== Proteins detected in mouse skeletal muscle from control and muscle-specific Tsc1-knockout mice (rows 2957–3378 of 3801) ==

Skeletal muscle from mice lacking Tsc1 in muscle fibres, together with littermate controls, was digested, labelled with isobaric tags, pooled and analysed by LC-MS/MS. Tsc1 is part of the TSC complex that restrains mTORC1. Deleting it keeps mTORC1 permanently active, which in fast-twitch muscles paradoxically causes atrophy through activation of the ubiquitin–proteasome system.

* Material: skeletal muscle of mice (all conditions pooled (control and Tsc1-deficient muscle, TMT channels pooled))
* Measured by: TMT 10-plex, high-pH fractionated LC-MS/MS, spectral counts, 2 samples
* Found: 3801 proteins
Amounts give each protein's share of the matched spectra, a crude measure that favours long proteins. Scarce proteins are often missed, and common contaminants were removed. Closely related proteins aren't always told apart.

Serine/threonine-protein kinase N1 (Pkn1): 28 ppm; Calponin-1 (Cnn1): 28 ppm; Vitamin K epoxide reductase complex subunit 1 (Vkorc1): 28 ppm; Tripartite motif-containing 55 (Trim55): 28 ppm; Mitochondrial import inner membrane translocase subunit Tim29 (Timm29): 28 ppm; Transportin-2 (Tnpo2): 28 ppm; Calponin-2 (Cnn2): 28 ppm; SH3 domain-containing kinase-binding protein 1 (Sh3kbp1): 28 ppm; Synaptosomal-associated protein 23 (Snap23): 28 ppm; Glutamyl-tRNA(Gln) amidotransferase subunit A, mitochondrial (Qrsl1): 28 ppm; Ras-related protein Rab-24 (Rab24): 28 ppm; Tyrosine-protein phosphatase non-receptor type 1 (Ptpn1): 28 ppm; Vesicle transport protein SEC20 (Bnip1): 28 ppm.
Ubiquitin carboxyl-terminal hydrolase 39 (Usp39): 28 ppm; Calcium-independent phospholipase A2-gamma (Pnpla8): 28 ppm; E3 ubiquitin-protein ligase TRIM47 (Trim47): 28 ppm; Neurabin-2 (Ppp1r9b): 28 ppm; DNA topoisomerase 1 (Top1): 28 ppm; Large ribosomal subunit protein mL43 (Mrpl43): 28 ppm; Epidermal growth factor receptor kinase substrate 8 (Eps8): 28 ppm; Insulin-like growth factor-binding protein 5 (Igfbp5): 28 ppm; WD repeat-containing protein 5 (Wdr5): 28 ppm; Chromodomain-helicase-DNA-binding protein 4 (Chd4): 28 ppm; Dynactin subunit 6 (Dctn6): 28 ppm; Splicing regulator ARVCF (Arvcf): 28 ppm; Arachidonate 5-lipoxygenase-activating protein (Alox5ap): 28 ppm.
Centrosomal protein of 68 kDa (Cep68): 28 ppm; Geranylgeranyl transferase type-1 subunit beta (Pggt1b): 28 ppm; Large ribosomal subunit protein mL54 (Mrpl54): 28 ppm; Ubiquitin-like modifier-activating enzyme 5 (Uba5): 28 ppm; Mannosyl-oligosaccharide glucosidase (Mogs): 28 ppm; Nuclear factor 1 C-type (Nfic): 28 ppm; Phenylalanine--tRNA ligase, mitochondrial (Fars2): 28 ppm; E3 ubiquitin-protein ligase DTX3L (Dtx3l): 28 ppm; Syntaxin-7 (Stx7): 28 ppm; SRSF protein kinase 2 (Srpk2): 28 ppm; Agrin (Agrn): 28 ppm; UBX domain-containing protein 4 (Ubxn4): 28 ppm; Putative monooxygenase p33MONOX (P33monox): 28 ppm.
Glucocorticoid receptor (Nr3c1): 28 ppm; Poly [ADP-ribose] polymerase 1 (Parp1): 28 ppm; Interferon-induced 35 kDa protein homolog (Ifi35): 28 ppm; Cytosolic endo-beta-N-acetylglucosaminidase (Engase): 28 ppm; Sec1 family domain-containing protein 2 (Scfd2): 28 ppm; Protein PRRC2A (Prrc2a): 28 ppm; Myotonin-protein kinase (Dmpk): 28 ppm; N-terminal kinase-like protein (Scyl1): 28 ppm; Importin-4 (Ipo4): 28 ppm; Argininosuccinate synthase (Ass1): 28 ppm; Cytochrome b5 type B (Cyb5b): 28 ppm; Dipeptidyl peptidase 9 (Dpp9): 28 ppm; Polyadenylate-binding protein 2 (Pabpn1): 28 ppm.
Mannose-1-phosphate guanylyltransferase catalytic subunit beta (Gmppb): 28 ppm; 5'(3')-deoxyribonucleotidase, cytosolic type (Nt5c): 28 ppm; U1 small nuclear ribonucleoprotein C (Snrpc): 28 ppm; RNA-binding protein EWS (Ewsr1): 28 ppm; Aspartate--tRNA ligase, mitochondrial (Dars2): 28 ppm; Syntaxin-5 (Stx5): 28 ppm; Zinc phosphodiesterase ELAC protein 2 (Elac2): 28 ppm; Protein MON2 homolog (Mon2): 28 ppm; SH3 and multiple ankyrin repeat domains protein 1 (Shank1): 28 ppm; Fibrous sheath-interacting protein 2 (Fsip2): 28 ppm; Adenylate kinase 4, mitochondrial (Ak4): 28 ppm; Charged multivesicular body protein 1a (Chmp1a): 28 ppm; Endothelial cell-selective adhesion molecule (Esam): 28 ppm.
Heterogeneous nuclear ribonucleoprotein L-like (Hnrnpll): 28 ppm; Ryanodine receptor 2 (Ryr2): 28 ppm; Drebrin (Dbn1): 28 ppm; Guanylate cyclase soluble subunit beta-1 (Gucy1b1): 28 ppm; Transmembrane 9 superfamily member 3 (Tm9sf3): 28 ppm; Elongation factor-like GTPase 1 (Efl1): 28 ppm; CD2-associated protein (Cd2ap): 28 ppm; MYG1 exonuclease (Myg1): 28 ppm; 1-phosphatidylinositol 4,5-bisphosphate phosphodiesterase gamma-1 (Plcg1): 28 ppm; Mitochondrial Rho GTPase 1 (Rhot1): 28 ppm; UPF0235 protein C15orf40 homolog (Q9CRC3): 28 ppm; Four and a half LIM domains protein 2 (Fhl2): 27 ppm; Pyruvate dehydrogenase E1 component subunit alpha, testis-specific form, mitochondrial (Pdha2): 27 ppm.
Ubiquitin-conjugating enzyme E2 H (Ube2h): 24 ppm; D-aspartate oxidase (Ddo): 24 ppm; Corticosteroid-binding globulin (Serpina6): 24 ppm; Peptidyl-prolyl cis-trans isomerase-like 1 (Ppil1): 24 ppm; WD repeat and FYVE domain-containing protein 3 (Wdfy3): 24 ppm; Cytoplasmic polyadenylation element-binding protein 3 (Cpeb3): 24 ppm; SUZ RNA-binding domain-containing (Szrd1): 24 ppm; Selenoprotein W (Selenow): 24 ppm; EEF1A lysine methyltransferase 1 (Eef1akmt1): 24 ppm; LYR motif-containing protein 4 (Lyrm4): 24 ppm; ARF GTPase-activating protein GIT2 (Git2): 24 ppm; D-aminoacyl-tRNA deacylase 1 (Dtd1): 24 ppm; Splicing factor 1 (Sf1): 24 ppm.
Tubulin-specific chaperone cofactor E-like protein (Tbcel): 24 ppm; Acyl-CoA-binding domain-containing protein 5 (Acbd5): 24 ppm; U6 snRNA-associated Sm-like protein LSm3 (Lsm3): 24 ppm; SLAIN motif-containing protein 2 (Slain2): 24 ppm; Protein ELYS (Ahctf1): 24 ppm; Very-long-chain 3-oxoacyl-CoA reductase (Hsd17b12): 24 ppm; RNA polymerase II-associated protein 3 (Rpap3): 24 ppm; Guanylate-binding protein 6 (Gbp6): 24 ppm; Importin-11 (Ipo11): 24 ppm; E3 ubiquitin-protein ligase HERC2 (Herc2): 23 ppm; Nuclear cap-binding protein subunit 1 (Ncbp1): 23 ppm; Switch-associated protein 70 (Swap70): 23 ppm; Exosome complex component 10 (Exosc10): 23 ppm.
Lysosomal protective protein (Ctsa): 23 ppm; Cathepsin S (Ctss): 23 ppm; Small ribosomal subunit protein uS12m (Mrps12): 23 ppm; Protein transport protein Sec16A (Sec16a): 23 ppm; Inverted formin-2 (Inf2): 23 ppm; Epsin-2 (Epn2): 23 ppm; Vacuolar protein sorting-associated protein 37A (Vps37a): 23 ppm; Insulin-like growth factor-binding protein 7 (Igfbp7): 23 ppm; RNA-binding protein 38 (Rbm38): 23 ppm; Cardiotrophin-1 (Ctf1): 23 ppm; Nuclear factor 1 X-type (Nfix): 23 ppm; Ribosomal protein S6 kinase alpha-5 (Rps6ka5): 23 ppm; Collagen type V alpha 3 chain (Col5a3): 23 ppm.
RNA-binding protein Ro60 (RO60): 23 ppm; Ephrin type-A receptor 3 (Epha3): 23 ppm; N-alpha-acetyltransferase 20 (Naa20): 23 ppm; Valine--tRNA ligase, mitochondrial (Vars2): 23 ppm; Eukaryotic translation initiation factor 4E-binding protein 1 (Eif4ebp1): 23 ppm; Sodium-dependent phosphate transporter 2 (Slc20a2): 23 ppm; Transducin beta-like protein 2 (Tbl2): 23 ppm; DnaJ homolog subfamily C member 9 (Dnajc9): 23 ppm; Proteasome assembly chaperone 2 (Psmg2): 23 ppm; SH2 domain-containing protein 4A (Sh2d4a): 23 ppm; NHP2-like protein 1 (Snu13): 23 ppm; Armadillo repeat-containing protein 10 (Armc10): 23 ppm; Lysophospholipase D GDPD1 (Gdpd1): 23 ppm.
Protein RER1 (Rer1): 23 ppm; Ferredoxin-2, mitochondrial (Fdx2): 23 ppm; FACT complex subunit SPT16 (Supt16h): 23 ppm; Activator of 90 kDa heat shock protein ATPase homolog 2 (Ahsa2): 23 ppm; Ubiquinol-cytochrome c reductase complex assembly factor 6 (Uqcc6): 23 ppm; TFG protein (Tfg): 23 ppm; Enoyl-CoA hydratase domain-containing protein 3, mitochondrial (Echdc3): 23 ppm; Vacuolar ATPase assembly protein VMA22 (Vma22): 23 ppm; 5'(3')-deoxyribonucleotidase, mitochondrial (Nt5m): 23 ppm; Coiled-coil domain-containing protein 9 (Ccdc9): 23 ppm; COX assembly mitochondrial protein 2 homolog (Cmc2): 23 ppm; PITH domain-containing protein 1 (Pithd1): 23 ppm; Sodium bicarbonate cotransporter 3 (Slc4a7): 23 ppm.
ERI1 exoribonuclease 3 (Eri3): 23 ppm; Volume-regulated anion channel subunit LRRC8C (Lrrc8c): 23 ppm; Kinesin-like protein KIF16B (Kif16b): 23 ppm; Beta-1-syntrophin (Sntb1): 23 ppm; Signal recognition particle subunit SRP72 (Srp72): 23 ppm; 2-iminobutanoate/2-iminopropanoate deaminase (Rida): 23 ppm; 2-aminoethanethiol dioxygenase (Ado): 23 ppm; Cordon-bleu protein-like 1 (Cobll1): 23 ppm; Vacuolar protein sorting-associated protein 18 homolog (Vps18): 23 ppm; ADP-dependent glucokinase (Adpgk): 23 ppm; VPS35 endosomal protein-sorting factor-like (Vps35l): 23 ppm; Negative elongation factor B (Nelfb): 23 ppm; ATP-binding cassette sub-family A member 9 (Abca9): 23 ppm.
TBC1 domain family member 24 (Tbc1d24): 23 ppm; Charged multivesicular body protein 7 (Chmp7): 23 ppm; Lipoyl amidotransferase LIPT1, mitochondrial (Lipt1): 23 ppm; Regulator of chromosome condensation (Rcc1): 23 ppm; Elongator complex protein 3 (Elp3): 23 ppm; Glutathione peroxidase 7 (Gpx7): 23 ppm; Nuclear autoantigenic sperm protein (Nasp): 23 ppm; Cytosolic Fe-S cluster assembly factor NUBP1 (Nubp1): 23 ppm; Ran-binding protein 3 (Ranbp3): 23 ppm; Ras GTPase-activating protein 1 (Rasa1): 23 ppm; Exosome RNA helicase MTR4 (Mtrex): 23 ppm; E3 ubiquitin-protein ligase makorin-2 (Mkrn2): 23 ppm; Mitochondrial 10-formyltetrahydrofolate dehydrogenase (Aldh1l2): 23 ppm.
Peptidyl-prolyl cis-trans isomerase H (Ppih): 23 ppm; Polypyrimidine tract-binding protein 2 (Ptbp2): 23 ppm; Kinesin-like protein KIF13A (Kif13a): 23 ppm; Myosin phosphatase Rho-interacting protein (Mprip): 23 ppm; Tyrosine-protein kinase Lyn (Lyn): 23 ppm; Proteoglycan 4 (Prg4): 23 ppm; Ras-related protein Rap-2c (Rap2c): 23 ppm; Large ribosomal subunit protein bL34m (Mrpl34): 23 ppm; ATP-binding cassette sub-family C member 4 (Abcc4): 23 ppm; Diphosphomevalonate decarboxylase (Mvd): 23 ppm; CDKN2A-interacting protein (Cdkn2aip): 23 ppm; GTP-binding protein 8 (Gtpbp8): 23 ppm; Single-pass membrane and coiled-coil domain-containing protein 4 (Smco4): 23 ppm.
THO complex subunit 2 (Thoc2): 23 ppm; Mitogen-activated protein kinase kinase kinase 5 (Map3k5): 23 ppm; NADH dehydrogenase [ubiquinone] 1 alpha subcomplex subunit 1 (Ndufa1): 23 ppm; Nuclear mitotic apparatus protein 1 (Numa1): 23 ppm; Kelch-like protein 24 (Klhl24): 23 ppm; 2-amino-3-ketobutyrate coenzyme A ligase, mitochondrial (Gcat): 23 ppm; Ig gamma-2A chain C region secreted form (P01864): 23 ppm; Dedicator of cytokinesis protein 7 (Dock7): 23 ppm; Estrogen receptor (Esr1): 23 ppm; Peroxisomal membrane protein 2 (Pxmp2): 23 ppm; Sodium/potassium-transporting ATPase subunit beta-2 (Atp1b2): 23 ppm; ATP-dependent RNA helicase DDX42 (Ddx42): 23 ppm; WD40 repeat-containing protein SMU1 (Smu1): 23 ppm.
Ethylmalonyl-CoA decarboxylase (Echdc1): 23 ppm; GTPase-activating protein and VPS9 domain-containing protein 1 (Gapvd1): 23 ppm; Bcl2-associated agonist of cell death (Bad): 23 ppm; Presenilin-associated rhomboid-like protein, mitochondrial (Parl): 23 ppm; U2 small nuclear ribonucleoprotein B'' (Snrpb2): 23 ppm; Tetratricopeptide repeat protein 1 (Ttc1): 23 ppm; SAP domain-containing ribonucleoprotein (Sarnp): 23 ppm; Ceramide transfer protein (Cert1): 23 ppm; Peroxisomal biogenesis factor 3 (Pex3): 23 ppm; Procollagen-lysine,2-oxoglutarate 5-dioxygenase 1 (Plod1): 23 ppm; Beta-actin-like protein 2 (Actbl2): 23 ppm; H-2 class I histocompatibility antigen, Q10 alpha chain (H2-Q10): 23 ppm; Mitogen-activated protein kinase 9 (Mapk9): 23 ppm.
Protein 4.2 (Epb42): 23 ppm; Arf-GAP with SH3 domain, ANK repeat and PH domain-containing protein 2 (Asap2): 23 ppm; Vacuolar protein sorting-associated protein 26B (Vps26b): 23 ppm; ADP-ribosylation factor-binding protein GGA1 (Gga1): 23 ppm; MMS19 nucleotide excision repair protein homolog (Mms19): 23 ppm; Coiled-coil domain-containing protein 9B (Ccdc9b): 23 ppm; Coiled-coil domain-containing protein 6 (Ccdc6): 23 ppm; Transcription elongation factor SPT5 (Supt5h): 23 ppm; Surfeit locus protein 1 (Surf1): 23 ppm; Paladin (Pald1): 23 ppm; ER membrane protein complex subunit 10 (Emc10): 23 ppm; Disabled homolog 2-interacting protein (Dab2ip): 23 ppm; Probable ATP-dependent RNA helicase DDX46 (Ddx46): 23 ppm.
Ubiquitin carboxyl-terminal hydrolase 28 (Usp28): 23 ppm; HEAT repeat-containing protein 5A (Heatr5a): 23 ppm; U5 small nuclear ribonucleoprotein 40 kDa protein (Snrnp40): 23 ppm; Testis-expressed protein 2 (Tex2): 23 ppm; Receptor expression-enhancing protein 1 (Reep1): 23 ppm; TBC1 domain family member 10B (Tbc1d10b): 23 ppm; Transmembrane protein 87A (Tmem87a): 23 ppm; SCY1-like protein 2 (Scyl2): 23 ppm; CUGBP Elav-like family member 2 (Celf2): 23 ppm; Queuosine 5'-phosphate N-glycosylase/hydrolase (QNG1): 23 ppm; Actin nucleation-promoting factor WASL (Wasl): 23 ppm; Protein phosphatase 1 regulatory subunit 14C (Ppp1r14c): 23 ppm; Pentatricopeptide repeat-containing protein 2, mitochondrial (Ptcd2): 23 ppm.
Chromobox protein homolog 1 (Cbx1): 23 ppm; ADP-ribosylation factor 6 (Arf6): 23 ppm; Connector enhancer of kinase suppressor of Ras 1 (Cnksr1): 23 ppm; Equilibrative nucleoside transporter 1 (Slc29a1): 23 ppm; Small nuclear ribonucleoprotein Sm D1 (Snrpd1): 23 ppm; Inactive hydroxysteroid dehydrogenase-like protein 1 (Hsdl1): 23 ppm; Three-prime repair exonuclease 1 (Trex1): 23 ppm; Neutral amino acid transporter B(0) (Slc1a5): 23 ppm; DnaJ homolog subfamily B member 1 (Dnajb1): 23 ppm; Small ribosomal subunit protein bS16m (Mrps16): 23 ppm; Leucine-rich repeat protein SHOC-2 (Shoc2): 23 ppm; RNA-binding protein 8A (Rbm8a): 23 ppm; Haloacid dehalogenase-like hydrolase domain-containing protein 3 (Hdhd3): 23 ppm.
Intercellular adhesion molecule 2 (Icam2): 23 ppm; Glucosamine-6-phosphate deaminase 1 (Gnpda1): 23 ppm; Non-receptor tyrosine-protein kinase TYK2 (Tyk2): 23 ppm; Galectin-3 (Lgals3): 23 ppm; Gamma-glutamylcyclotransferase (Ggct): 23 ppm; Thioredoxin reductase-like selenoprotein T (Selenot): 23 ppm; Insulin receptor (Insr): 23 ppm; CDP-diacylglycerol--inositol 3-phosphatidyltransferase (Cdipt): 23 ppm; RNA cytosine C(5)-methyltransferase NSUN2 (Nsun2): 23 ppm; S-adenosylhomocysteine hydrolase-like protein 1 (Ahcyl1): 23 ppm; E3 ubiquitin-protein ligase ZNRF2 (Znrf2): 23 ppm; Protein enabled homolog (Enah): 23 ppm; Transmembrane 9 superfamily member 4 (Tm9sf4): 23 ppm.
Alpha-ketoglutarate-dependent dioxygenase FTO (Fto): 23 ppm; Leucine-rich repeat flightless-interacting protein 2 (Lrrfip2): 23 ppm; Focadhesin (Focad): 23 ppm; A-kinase anchor protein 6 (Akap6): 23 ppm; High mobility group protein B3 (Hmgb3): 23 ppm; U4/U6.U5 tri-snRNP-associated protein 1 (Sart1): 23 ppm; Cancer-related nucleoside-triphosphatase homolog (Ntpcr): 23 ppm; NAD-dependent protein deacetylase sirtuin-3 (Sirt3): 23 ppm; U6 snRNA-associated Sm-like protein LSm6 (Lsm6): 23 ppm; Phosphatidate cytidylyltransferase 2 (Cds2): 23 ppm; Trafficking kinesin-binding protein 1 (Trak1): 23 ppm; Cell cycle and apoptosis regulator protein 2 (Ccar2): 23 ppm; Collagen alpha-1(VII) chain (Col7a1): 23 ppm.
Oxysterol-binding protein-related protein 9 (Osbpl9): 23 ppm; RNA cytidine acetyltransferase (Nat10): 23 ppm; Casein kinase I isoform alpha (Csnk1a1): 23 ppm; Splicing factor U2AF 35 kDa subunit (U2af1): 23 ppm; Plasma kallikrein (Klkb1): 23 ppm; Glutamate--cysteine ligase regulatory subunit (Gclm): 23 ppm; Putative Polycomb group protein ASXL2 (Asxl2): 23 ppm; Guanidinoacetate N-methyltransferase (Gamt): 23 ppm; AP-3 complex subunit beta-1 (Ap3b1): 23 ppm; RIKEN cDNA 2900026A02 gene (2900026A02Rik): 23 ppm; 4-trimethylaminobutyraldehyde dehydrogenase (Aldh9a1): 23 ppm; Inner nuclear membrane protein Man1 (Lemd3): 23 ppm; Serine/arginine repetitive matrix protein 1 (Srrm1): 23 ppm.
Dynein axonemal heavy chain 2 (Dnah2): 23 ppm; Cytoglobin (Cygb): 23 ppm; Apolipoprotein M (Apom): 23 ppm; Casein kinase II subunit alpha' (Csnk2a2): 23 ppm; Guanine nucleotide-binding protein-like 1 (Gnl1): 23 ppm; Protein PBDC1 (Pbdc1): 19 ppm; OTU domain-containing protein 7B (Otud7b): 19 ppm; Synaptojanin-1 (Synj1): 19 ppm; GPI-linked NAD(P)(+)--arginine ADP-ribosyltransferase 1 (Art1): 19 ppm; SWI/SNF-related matrix-associated actin-dependent regulator of chromatin subfamily A member 5 (Smarca5): 19 ppm; Rho guanine nucleotide exchange factor 12 (Arhgef12): 19 ppm; Glutathione S-transferase theta-1 (Gstt1): 19 ppm; DDB1- and CUL4-associated factor 11 (Dcaf11): 19 ppm.
Selenocysteine lyase (Scly): 19 ppm; Nucleolysin TIAR (Tial1): 19 ppm; Ketimine reductase mu-crystallin (Crym): 19 ppm; Platelet-activating factor acetylhydrolase IB subunit alpha2 (Pafah1b2): 19 ppm; Secretory carrier-associated membrane protein 2 (Scamp2): 19 ppm; BRCA2 and CDKN1A-interacting protein (Bccip): 19 ppm; Asparaginyl-tRNA synthetase (Nars2): 19 ppm; Formin-binding protein 1 (Fnbp1): 19 ppm; Formin-like protein 1 (Fmnl1): 19 ppm; Derlin-1 (Derl1): 19 ppm; Cdc42 effector protein 4 (Cdc42ep4): 19 ppm; Protein spinster homolog 1 (Spns1): 19 ppm; Delta-1-pyrroline-5-carboxylate synthase (Aldh18a1): 19 ppm.
L-aminoadipate-semialdehyde dehydrogenase-phosphopantetheinyl transferase (Aasdhppt): 19 ppm; Distal membrane-arm assembly complex protein 1 (Dmac1): 19 ppm; Low-density lipoprotein receptor-related protein 2 (Lrp2): 19 ppm; Signal peptidase complex catalytic subunit SEC11C (Sec11c): 19 ppm; Interferon-induced transmembrane protein 3 (Ifitm3): 19 ppm; Essential MCU regulator, mitochondrial (Smdt1): 19 ppm; DISP complex protein LRCH3 (Lrch3): 19 ppm; Alpha-1,3/1,6-mannosyltransferase ALG2 (Alg2): 19 ppm; Importin-9 (Ipo9): 19 ppm; Mitochondrial dynamics protein MID51 (Mief1): 19 ppm; Histone deacetylase 1 (Hdac1): 19 ppm; Dipeptidyl peptidase 8 (Dpp8): 19 ppm; RNA polymerase II-associated protein 1 (Rpap1): 19 ppm.
Coiled-coil domain containing 168 (Ccdc168): 19 ppm; L-threonine aldolase (Tha1): 19 ppm; Nuclear pore complex protein Nup98-Nup96 (Nup98): 19 ppm; T-cell activation inhibitor, mitochondrial (TCAIM): 19 ppm; Ig gamma-3 chain C region (P03987): 19 ppm; Cardiac-enriched FHL2-interacting protein (CEFIP): 19 ppm; Ketohexokinase (Khk): 19 ppm; Interferon regulatory factor 3 (Irf3): 19 ppm; Coatomer subunit zeta-1 (Copz1): 19 ppm; Gamma-aminobutyric acid receptor-associated protein-like 2 (Gabarapl2): 19 ppm; Protein ZNRD2 (Znrd2): 19 ppm; Serum paraoxonase/arylesterase 1 (Pon1): 19 ppm; Integrin alpha-M (Itgam): 19 ppm.
Transmembrane protein 214 (Tmem214): 19 ppm; Synaptophysin-like protein 1 (Sypl1): 19 ppm; Exocyst complex component 1 (Exoc1): 19 ppm; Protein FAM234A (Fam234a): 19 ppm; Myeloid-derived growth factor (Mydgf): 19 ppm; N-acyl-aromatic-L-amino acid amidohydrolase (carboxylate-forming) (Acy3): 19 ppm; ATP-dependent RNA helicase DHX30 (Dhx30): 19 ppm; Acireductone dioxygenase (Adi1): 19 ppm; Partner of Y14 and mago (Pym1): 19 ppm; NAD-dependent protein lipoamidase sirtuin-4, mitochondrial (Sirt4): 19 ppm; Serine/threonine-protein phosphatase 6 regulatory subunit 2 (Ppp6r2): 19 ppm; Probable cysteine--tRNA ligase, mitochondrial (Cars2): 19 ppm; Thioredoxin domain-containing protein 9 (Txndc9): 19 ppm.
Ribulose-phosphate 3-epimerase (Rpe): 19 ppm; Non-homologous end-joining factor 1 (Nhej1): 19 ppm; Protein PAT1 homolog 1 (Patl1): 19 ppm; Carbonyl reductase [NADPH] 3 (Cbr3): 19 ppm; Calmodulin-regulated spectrin-associated protein 1 (Camsap1): 19 ppm; Beta-hexosaminidase subunit alpha (Hexa): 19 ppm; Histone-lysine N-methyltransferase, H3 lysine-79 specific (Dot1l): 19 ppm; U6 snRNA-associated Sm-like protein LSm2 (Lsm2): 19 ppm; Apolipoprotein B-100 (Apob): 19 ppm; Small nuclear ribonucleoprotein E (Snrpe): 19 ppm; Major urinary protein 11 (Mup11): 19 ppm; Protein mono-ADP-ribosyltransferase PARP4 (Parp4): 19 ppm; Transcription elongation factor A protein 1 (Tcea1): 19 ppm.
Small nuclear ribonucleoprotein-associated protein B (Snrpb): 19 ppm; Anoctamin-6 (Ano6): 19 ppm; FAS-associated factor 2 (Faf2): 19 ppm; Kelch-like protein 22 (Klhl22): 19 ppm; GRIP and coiled-coil domain-containing protein 2 (Gcc2): 19 ppm; Nuclear pore complex protein Nup54 (Nup54): 19 ppm; SPRY domain-containing protein 7 (Spryd7): 19 ppm; Heat shock 70 kDa protein 1-like (Hspa1l): 19 ppm; Tubulin beta-3 chain (Tubb3): 19 ppm; BLOC-1-related complex subunit 7 (Borcs7): 19 ppm; Sideroflexin-1 (Sfxn1): 19 ppm; Lipase maturation factor 1 (Lmf1): 19 ppm; Sphingomyelin phosphodiesterase 4 (Smpd4): 19 ppm.
Histone-lysine N-methyltransferase SETD2 (Setd2): 19 ppm; Nuclear factor 1 B-type (Nfib): 19 ppm; Serine/threonine-protein kinase N2 (Pkn2): 19 ppm; Chromobox protein homolog 5 (Cbx5): 19 ppm; UMP-CMP kinase 2, mitochondrial (Cmpk2): 19 ppm; Bcl-2-associated transcription factor 1 (Bclaf1): 19 ppm; Ufm1-specific protease 1 (Ufsp1): 19 ppm; Protein jagunal homolog 1 (Jagn1): 19 ppm; Pantothenate kinase 3 (Pank3): 19 ppm; Cyclin-Y (Ccny): 19 ppm; Protein RCC2 (Rcc2): 19 ppm; Protein FAM177A1 (Fam177a1): 19 ppm; Golgi integral membrane protein 4 (Golim4): 19 ppm.
Ubiquinol-cytochrome c reductase complex assembly factor 5 (Uqcc5): 19 ppm; Required for meiotic nuclear division protein 1 homolog (Rmnd1): 19 ppm; Translation machinery-associated protein 7 (Tma7): 19 ppm; Protein farnesyltransferase subunit beta (Fntb): 19 ppm; Ankyrin repeat and SOCS box protein 13 (Asb13): 19 ppm; Glutathione S-transferase theta-2 (Gstt2): 19 ppm; Death-associated protein kinase 2 (Dapk2): 19 ppm; Mitochondrial intermembrane space import and assembly protein 40 (Chchd4): 19 ppm; Protein BRICK1 (Brk1): 19 ppm; eEF1A lysine and N-terminal methyltransferase (Mettl13): 19 ppm; Sorting nexin-18 (Snx18): 19 ppm; Migration and invasion enhancer 1 (Mien1): 19 ppm; Transmembrane protein 33 (Tmem33): 19 ppm.
Adaptin ear-binding coat-associated protein 1 (Necap1): 19 ppm; Mitochondrial inner membrane protein OXA1L (Oxa1l): 19 ppm; Uncharacterized aarF domain-containing protein kinase 5 (Adck5): 19 ppm; Ubiquitin-conjugating enzyme E2 R2 (Ube2r2): 19 ppm; Tyrosine-protein phosphatase non-receptor type 23 (Ptpn23): 19 ppm; Atlastin-3 (Atl3): 19 ppm; Hepatoma-derived growth factor-related protein 3 (Hdgfl3): 19 ppm; Ribosomal protein S6 kinase beta-2 (Rps6kb2): 19 ppm; Rho GTPase-activating protein 31 (Arhgap31): 19 ppm; Peroxisome biogenesis factor 10 (Pex10): 19 ppm; Pro-cathepsin H (Ctsh): 19 ppm; Uridine-cytidine kinase 1 (Uck1): 19 ppm; Ubiquitin-conjugating enzyme E2 G2 (Ube2g2): 19 ppm.
Vasodilator-stimulated phosphoprotein (Vasp): 19 ppm; Small EDRK-rich factor 2 (Serf2): 19 ppm; DNA-directed RNA polymerase II subunit RPB3 (Polr2c): 19 ppm; Succinate dehydrogenase assembly factor 1, mitochondrial (Sdhaf1): 19 ppm; TRAF-type zinc finger domain-containing protein 1 (Trafd1): 19 ppm; Zinc finger CCCH-type antiviral protein 1 (Zc3hav1): 19 ppm.